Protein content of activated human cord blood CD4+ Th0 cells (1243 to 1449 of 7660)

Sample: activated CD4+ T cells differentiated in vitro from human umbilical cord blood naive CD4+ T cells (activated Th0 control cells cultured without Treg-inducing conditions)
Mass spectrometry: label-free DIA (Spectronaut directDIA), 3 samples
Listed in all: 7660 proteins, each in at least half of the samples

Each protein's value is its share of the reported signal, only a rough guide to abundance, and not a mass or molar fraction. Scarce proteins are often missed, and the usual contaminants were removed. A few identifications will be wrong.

VAMP8, Vesicle-associated membrane protein 8 [80 ppm]
OXA1L, Mitochondrial inner membrane protein OXA1L [80 ppm]
NSA2, Ribosome biogenesis protein NSA2 homolog [80 ppm]
RFC1, Replication factor C subunit 1 [80 ppm]
YWHAQ, 14-3-3 protein theta [80 ppm]
ACSL5, Long-chain-fatty-acid--CoA ligase 5 [80 ppm]
ALDH3A2, Aldehyde dehydrogenase family 3 member A2 [80 ppm]
WDR33, pre-mRNA 3' end processing protein WDR33 [79 ppm]
ARID1A, AT-rich interactive domain-containing protein 1A [79 ppm]
PAF1, RNA polymerase II-associated factor 1 homolog [79 ppm]
EED, Polycomb protein EED [79 ppm]
MRPS2, Small ribosomal subunit protein uS2m [79 ppm]
ST13, Hsc70-interacting protein [79 ppm]
MANF, Mesencephalic astrocyte-derived neurotrophic factor [79 ppm]
TMX4, Thioredoxin-related transmembrane protein 4 [79 ppm]
CTDSPL2, CTD small phosphatase-like protein 2 [79 ppm]
EMC4, ER membrane protein complex subunit 4 [79 ppm]
GPD2, Glycerol-3-phosphate dehydrogenase, mitochondrial [79 ppm]
SOD2, Superoxide dismutase [Mn], mitochondrial [79 ppm]
SUMF2, Inactive C-alpha-formylglycine-generating enzyme 2 [79 ppm]
PDS5A, Sister chromatid cohesion protein PDS5 homolog A [79 ppm]
TALDO1, Transaldolase [78 ppm]
GADD45GIP1, Large ribosomal subunit protein mL64 [78 ppm]
CBFB, Core-binding factor subunit beta [78 ppm]
UFD1, Ubiquitin recognition factor in ER-associated degradation protein 1 [78 ppm]
RPL37A, Large ribosomal subunit protein eL43 [78 ppm]
MRPL41, Large ribosomal subunit protein mL41 [78 ppm]
SRP72, Signal recognition particle subunit SRP72 [78 ppm]
UTP14C, U3 small nucleolar RNA-associated protein 14 homolog C [78 ppm]
PRKAR1A, cAMP-dependent protein kinase type I-alpha regulatory subunit [78 ppm]
MAK16, Protein MAK16 homolog [78 ppm]
GDI2, Rab GDP dissociation inhibitor beta [77 ppm]
PSMB1, Proteasome subunit beta type-1 [77 ppm]
NCBP2, Nuclear cap-binding protein subunit 2 [77 ppm]
PPIH, Peptidyl-prolyl cis-trans isomerase H [77 ppm]
WDR5, WD repeat-containing protein 5 [77 ppm]
EIF5A, Eukaryotic translation initiation factor 5A-1 [77 ppm]
ETFDH, Electron transfer flavoprotein-ubiquinone oxidoreductase, mitochondrial [77 ppm]
ARF6, ADP-ribosylation factor 6 [76 ppm]
COIL, Coilin [76 ppm]
PRDX2, Peroxiredoxin-2 [76 ppm]
CEPT1, Choline/ethanolaminephosphotransferase 1 [76 ppm]
HCCS, Holocytochrome c-type synthase [76 ppm]
WDR82, WD repeat-containing protein 82 [76 ppm]
CDKAL1, Threonylcarbamoyladenosine tRNA methylthiotransferase [76 ppm]
RPF1, Ribosome production factor 1 [76 ppm]
SCO2, Protein SCO2 homolog, mitochondrial [76 ppm]
MRPS28, Small ribosomal subunit protein bS1m [76 ppm]
GART, Trifunctional purine biosynthetic protein adenosine-3 [76 ppm]
POLR2G, DNA-directed RNA polymerase II subunit RPB7 [76 ppm]
ACOT2, Acyl-coenzyme A thioesterase 2, mitochondrial [76 ppm]
PHF5A, PHD finger-like domain-containing protein 5A [76 ppm]
APOOL, MICOS complex subunit MIC27 [76 ppm]
LDLR, Low-density lipoprotein receptor [76 ppm]
ATAD2B, ATPase family AAA domain-containing protein 2B [75 ppm]
SMCHD1, Structural maintenance of chromosomes flexible hinge domain-containing protein 1 [75 ppm]
MDN1, Midasin [75 ppm]
STAG2, Cohesin subunit SA-2 [75 ppm]
BCL11B, B-cell lymphoma/leukemia 11B [75 ppm]
RBM22, Pre-mRNA-splicing factor RBM22 [75 ppm]
ESYT2, Extended synaptotagmin-2 [75 ppm]
PRAF2, PRA1 family protein 2 [75 ppm]
MRPL19, Large ribosomal subunit protein bL19m [75 ppm]
MIX23, Protein MIX23 [75 ppm]
WDR76, WD repeat-containing protein 76 [75 ppm]
MTHFD1, C-1-tetrahydrofolate synthase, cytoplasmic [75 ppm]
CDC73, Parafibromin [74 ppm]
THOC3, THO complex subunit 3 [74 ppm]
PABPC4, Polyadenylate-binding protein 4 [74 ppm]
SQLE, Squalene monooxygenase [74 ppm]
ARPC1B, Actin-related protein 2/3 complex subunit 1B [74 ppm]
DUT, Deoxyuridine 5'-triphosphate nucleotidohydrolase, mitochondrial [74 ppm]
RARS1, Arginine--tRNA ligase, cytoplasmic [74 ppm]
CHTOP, Chromatin target of PRMT1 protein [74 ppm]
SARS2, Serine--tRNA ligase, mitochondrial [74 ppm]
PRDX6, Peroxiredoxin-6 [74 ppm]
NSD2, Histone-lysine N-methyltransferase NSD2 [74 ppm]
MICOS10, MICOS complex subunit MIC10 [73 ppm]
NDUFAF2, NADH dehydrogenase [ubiquinone] 1 alpha subcomplex assembly factor 2 [73 ppm]
ICOS, Inducible T-cell costimulator [73 ppm]
SPOUT1, 28S rRNA (uridine-N(3))-methyltransferase [73 ppm]
BAZ1A, Bromodomain adjacent to zinc finger domain protein 1A [72 ppm]
USP7, Ubiquitin carboxyl-terminal hydrolase 7 [72 ppm]
ANXA7, Annexin A7 [72 ppm]
PPP1CB, Serine/threonine-protein phosphatase PP1-beta catalytic subunit [72 ppm]
TASOR, Protein TASOR [72 ppm]
CMC2, COX assembly mitochondrial protein 2 homolog [72 ppm]
CD247, T-cell surface glycoprotein CD3 zeta chain [72 ppm]
CLIC1, Chloride intracellular channel protein 1 [72 ppm]
SUPT5H, Transcription elongation factor SPT5 [72 ppm]
POLR2H, DNA-directed RNA polymerases I, II, and III subunit RPABC3 [72 ppm]
ARCN1, Coatomer subunit delta [72 ppm]
BRD3, Bromodomain-containing protein 3 [72 ppm]
ARPC3, Actin-related protein 2/3 complex subunit 3 [71 ppm]
CMTM3, CKLF-like MARVEL transmembrane domain-containing protein 3 [71 ppm]
CSNK1A1, Casein kinase I isoform alpha [71 ppm]
NAP1L4, Nucleosome assembly protein 1-like 4 [71 ppm]
GCDH, Glutaryl-CoA dehydrogenase, mitochondrial [71 ppm]
TBL2, Transducin beta-like protein 2 [71 ppm]
UTP11, Probable U3 small nucleolar RNA-associated protein 11 [71 ppm]
BAG2, BAG family molecular chaperone regulator 2 [71 ppm]
EXOSC1, Exosome complex component CSL4 [71 ppm]
P4HA1, Prolyl 4-hydroxylase subunit alpha-1 [71 ppm]
CPSF2, Cleavage and polyadenylation specificity factor subunit 2 [71 ppm]
TMEM209, Transmembrane protein 209 [70 ppm]
LAMTOR3, Ragulator complex protein LAMTOR3 [70 ppm]
RASAL3, RAS protein activator like-3 [70 ppm]
SLC30A7, Zinc transporter 7 [70 ppm]
NUDC, Nuclear migration protein nudC [70 ppm]
MRPS6, Small ribosomal subunit protein bS6m [70 ppm]
CDCA7, Cell division cycle-associated protein 7 [70 ppm]
GTF2I, General transcription factor II-I [70 ppm]
BUD13, BUD13 homolog [70 ppm]
DHX37, Probable ATP-dependent RNA helicase DHX37 [70 ppm]
CD74, HLA class II histocompatibility antigen gamma chain [70 ppm]
PRDX4, Peroxiredoxin-4 [70 ppm]
RBM4, RNA-binding protein 4 [69 ppm]
MRPL3, Large ribosomal subunit protein uL3m [69 ppm]
TLN1, Talin-1 [69 ppm]
SPCS1, Signal peptidase complex subunit 1 [69 ppm]
EIF3C, Eukaryotic translation initiation factor 3 subunit C [69 ppm]
MRPL18, Large ribosomal subunit protein uL18m [69 ppm]
SYMPK, Symplekin [69 ppm]
ZNF512, Zinc finger protein 512 [69 ppm]
TFB1M, Dimethyladenosine transferase 1, mitochondrial [69 ppm]
NDUFA11, NADH dehydrogenase [ubiquinone] 1 alpha subcomplex subunit 11 [69 ppm]
CCT4, T-complex protein 1 subunit delta [68 ppm]
EDF1, Endothelial differentiation-related factor 1 [68 ppm]
CNPY2, Protein canopy homolog 2 [68 ppm]
PBRM1, Protein polybromo-1 [68 ppm]
ZNF638, Zinc finger protein 638 [68 ppm]
EIF3A, Eukaryotic translation initiation factor 3 subunit A [68 ppm]
SDHC, Succinate dehydrogenase cytochrome b560 subunit, mitochondrial [68 ppm]
TOE1, Target of EGR1 protein 1 [68 ppm]
SAMHD1, Deoxynucleoside triphosphate triphosphohydrolase SAMHD1 [68 ppm]
NFU1, NFU1 iron-sulfur cluster scaffold homolog, mitochondrial [68 ppm]
MAVS, Mitochondrial antiviral-signaling protein [67 ppm]
YIPF3, Protein YIPF3 [67 ppm]
TTC1, Tetratricopeptide repeat protein 1 [67 ppm]
MRPL39, Large ribosomal subunit protein mL39 [67 ppm]
NCSTN, Nicastrin [67 ppm]
ADPGK, ADP-dependent glucokinase [67 ppm]
POLE3, DNA polymerase epsilon subunit 3 [67 ppm]
MRPL48, Large ribosomal subunit protein mL48 [67 ppm]
ACLY, ATP-citrate synthase [67 ppm]
RBM19, Probable RNA-binding protein 19 [67 ppm]
RAP2C, Ras-related protein Rap-2c [67 ppm]
ARL8B, ADP-ribosylation factor-like protein 8B [67 ppm]
NOL7, U3 small nucleolar RNA-associated protein NOL7 [66 ppm]
PSMB2, Proteasome subunit beta type-2 [66 ppm]
DNAJA1, DnaJ homolog subfamily A member 1 [66 ppm]
PIGT, GPI-anchor transamidase component PIGT [66 ppm]
SYNE3, Nesprin-3 [66 ppm]
TUBA4A, Tubulin alpha-4A chain [66 ppm]
ABCB8, Mitochondrial potassium channel ATP-binding subunit [66 ppm]
KPNA3, Importin subunit alpha-4 [66 ppm]
NOP53, Ribosome biogenesis protein NOP53 [66 ppm]
TMEM109, Voltage-gated monoatomic cation channel TMEM109 [66 ppm]
GORASP2, Golgi reassembly-stacking protein 2 [66 ppm]
EIF4G1, Eukaryotic translation initiation factor 4 gamma 1 [66 ppm]
SLC29A1, Equilibrative nucleoside transporter 1 [66 ppm]
ABCF1, ATP-binding cassette sub-family F member 1 [66 ppm]
UHRF2, E3 ubiquitin-protein ligase UHRF2 [66 ppm]
RBBP7, Histone-binding protein RBBP7 [66 ppm]
ATIC, Bifunctional purine biosynthesis protein ATIC [66 ppm]
NDUFC2, NADH dehydrogenase [ubiquinone] 1 subunit C2 [66 ppm]
INTS3, Integrator complex subunit 3 [65 ppm]
ZC3H13, Zinc finger CCCH domain-containing protein 13 [65 ppm]
ATP6V1B2, V-type proton ATPase subunit B, brain isoform [65 ppm]
EZH2, Histone-lysine N-methyltransferase EZH2 [65 ppm]
PLRG1, Pleiotropic regulator 1 [65 ppm]
SFXN3, Sideroflexin-3 [65 ppm]
SYNJ1, Synaptojanin-1 [65 ppm]
GPI, Glucose-6-phosphate isomerase [65 ppm]
FAR1, Fatty acyl-CoA reductase 1 [65 ppm]
BCAT2, Branched-chain-amino-acid aminotransferase, mitochondrial [65 ppm]
OSBP, Oxysterol-binding protein 1 [65 ppm]
BUD31, Protein BUD31 homolog [65 ppm]
CPT2, Carnitine O-palmitoyltransferase 2, mitochondrial [65 ppm]
DHRS7, Dehydrogenase/reductase SDR family member 7 [64 ppm]
YARS2, Tyrosine--tRNA ligase, mitochondrial [64 ppm]
LUC7L3, Luc7-like protein 3 [64 ppm]
HSDL2, Hydroxysteroid dehydrogenase-like protein 2 [64 ppm]
EPB41, Protein 4.1 [64 ppm]
EIF2AK2, Interferon-induced, double-stranded RNA-activated protein kinase [64 ppm]
HMGB1, High mobility group protein B1 [64 ppm]
TBRG4, FAST kinase domain-containing protein 4 [64 ppm]
MFSD10, Major facilitator superfamily domain-containing protein 10 [64 ppm]
LARS1, Leucine--tRNA ligase, cytoplasmic [63 ppm]
SLC7A1, High affinity cationic amino acid transporter 1 [63 ppm]
EIF3E, Eukaryotic translation initiation factor 3 subunit E [63 ppm]
MRPL24, Large ribosomal subunit protein uL24m [63 ppm]
ATP6V1A, V-type proton ATPase catalytic subunit A [63 ppm]
IWS1, Protein IWS1 homolog [63 ppm]
ERMP1, Endoplasmic reticulum metallopeptidase 1 [63 ppm]
RDH14, Retinol dehydrogenase 14 [63 ppm]
COMT, Catechol O-methyltransferase [63 ppm]
PSMA5, Proteasome subunit alpha type-5 [63 ppm]
VIRMA, Protein virilizer homolog [63 ppm]
PAICS, Bifunctional phosphoribosylaminoimidazole carboxylase/phosphoribosylaminoimidazole succinocarboxamide synthetase [63 ppm]
DNAJB11, DnaJ homolog subfamily B member 11 [63 ppm]
GCN1, Stalled ribosome sensor GCN1 [62 ppm]
MAP1LC3B2/MAP1LC3B, Microtubule-associated protein 1 light chain 3 beta 2 [62 ppm]
PTDSS1, Phosphatidylserine synthase 1 [62 ppm]
FAM241A, Uncharacterized protein FAM241A [62 ppm]
LAPTM5, Lysosomal-associated transmembrane protein 5 [62 ppm]
UBE2D3, Ubiquitin-conjugating enzyme E2 D3 [62 ppm]